Aconitate hydratase, mitochondrial (ACO2) in Sus scrofa

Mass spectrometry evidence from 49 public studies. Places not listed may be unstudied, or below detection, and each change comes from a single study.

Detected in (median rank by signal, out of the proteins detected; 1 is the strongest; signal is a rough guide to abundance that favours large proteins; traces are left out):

left ventricle  #4 of 5000 (1 study)
right ventricle  #5 of 5000 (1 study)
left atrium  #7 of 5200 (1 study)
right atrium  #11 of 5200 (1 study)
kidney  #22 of 3300 (1 study)
caudate nucleus  #35 of 5100 (1 study)
cerebral cortex  #34 of 4600 (1 study)
heart left ventricle  #30 of 2400 (2 studies, 24 to 36)
pituitary gland  #50 of 6400 (1 study)
heart  #28 of 1700 (3 studies, 20 to 29)
longissimus dorsi muscle  #59 of 5100 (1 study)
vocal fold  #34 of 1600 (1 study)
oocytes  #49 of 1700 (1 study)
anterior pituitary cells  #110 of 6400 (1 study)
glomerulus  #53 of 1400 (1 study)
sperm  #56 of 1500 (2 studies, 18 to 94)
skeletal muscle (thigh)  #64 of 1700 (1 study)
peripheral blood mononuclear cells  #83 of 2800 (1 study)
sperm  #64 of 1700 (1 study)
skeletal muscle (upper arm)  #64 of 1600 (1 study)
granulosa cells  #100 of 3700 (2 studies, 30 to 170)
skeletal muscle  #75 of 1800 (4 studies, 57 to 91)
jejunum  #65 of 1300 (1 study)
ileum  #110 of 3300 (1 study)
jejunum  #110 of 3500 (1 study)
adenohypophysis  #110 of 2600 (1 study)
liver  #140 of 3700 (2 studies, 120 to 160)
biceps femoris muscle  #72 of 910 (1 study)
retina  #60 of 610 (3 studies, 52 to 85)
pancreatic ductal organoids  #220 of 8300 (1 study)
triceps brachii muscle  #78 of 950 (1 study)
stomach pylorus  #140 of 3000 (1 study)
distal colon  #150 of 3200 (1 study)
endometrium  #200 of 5100 (1 study)
pancreas  #230 of 6500 (2 studies, 180 to 270)
jejunum (Sus scrofa domesticus with Porcine epidemic diarrhea virus)  #110 of 1300 (1 study)
airway leukocytes  #170 of 2400 (1 study)
stomach fundus  #170 of 2400 (1 study)
lung lower lobe  #200 of 3200 (1 study)
lung upper lobe  #200 of 2900 (1 study)
small intestine submucosa  #140 of 1300 (1 study)
cecum  #240 of 3500 (1 study)
liver  #160 of 1500 (1 study)
lung  #270 of 4200 (2 studies, 160 to 390)
duodenum  #260 of 3500 (1 study)
Sertoli cells  #37 of 59 (1 study)
proximal colon  #330 of 3500 (1 study)
bladder urothelium  #130 of 490 (1 study)
artery  #270 of 2100 (1 study)
lung  #310 of 2800 (2 studies, 260 to 360)
skeletal muscle  #170 of 780 (1 study)
muscle satellite cells  #380 of 2700 (1 study)
fermented sausage (Sus scrofa with Lactococcus lactis)  #340 of 1900 (1 study)
breast  #400 of 2200 (1 study)
maxillary alveolar bone  #190 of 430 (1 study)
mandibular alveolar bone  #190 of 400 (1 study)
IPEC-J2 cells (Sus scrofa with Salmonella enterica)  #1200 of 2100 (1 study)
IPEC-J2 cells  #1200 of 2000 (1 study)

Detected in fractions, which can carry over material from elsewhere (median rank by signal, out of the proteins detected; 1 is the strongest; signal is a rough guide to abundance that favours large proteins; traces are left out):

kidney, cytosol  #67 of 1600 (1 study)
artery, decellularized extracellular matrix  #260 of 2400 (1 study)
gastric parietal cells, tubulovesicles  #400 of 2400 (1 study)
liver, cytosol  #300 of 1300 (1 study)
gastric parietal cells, stimulation-associated vesicles  #500 of 2400 (1 study)
liver, microsomes  #430 of 1600 (1 study)

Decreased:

jejunum of 7-day-old piglets; PEDV infection vs uninfected control: 1.7x (n=7)
longissimus dorsi muscle of small-body Lijiang pigs; 6 months vs 0 months old, small-body Lijiang pigs: 1.5x (n=3)
skeletal muscle of domestic pigs; DMD exon 52 deletion vs wild type, younger than 1 week: 2.1x (n=4)
skeletal muscle (tibialis cranialis) of 3.5-month-old pigs; Duchenne muscular dystrophy model (DMD exon 52 deletion) vs wild type: 2.4x (n=3)

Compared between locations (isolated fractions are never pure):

gastrointestinal mucus of adult pig; jejunum vs proximal colon: 1.5x higher (n=3)